== Akkermansia muciniphila DUF3592 domain-containing protein (Amuc_1786) [B2UMP8] ==

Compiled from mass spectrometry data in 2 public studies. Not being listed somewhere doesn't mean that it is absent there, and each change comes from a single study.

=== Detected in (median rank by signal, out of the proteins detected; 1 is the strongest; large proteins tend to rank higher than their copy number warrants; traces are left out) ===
cultured cells [#770 of 1500 (1 study)]
feces (Mus musculus with Bacteroides caecimuris with Akkermansia muciniphila) [#1700 of 3900 (1 study)]

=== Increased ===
added Akkermansia muciniphila vs Bacteroides caecimuris alone, in control mice — feces of gnotobiotic mice colonized with Bacteroides caecimuris — quantified only in wild type, +Akkermansia (n=6)
added Akkermansia muciniphila vs Bacteroides caecimuris alone, in Hsp60-deleted mice — feces of gnotobiotic mice colonized with Bacteroides caecimuris — quantified only in Hsp60 deletion, +Akkermansia (n=6)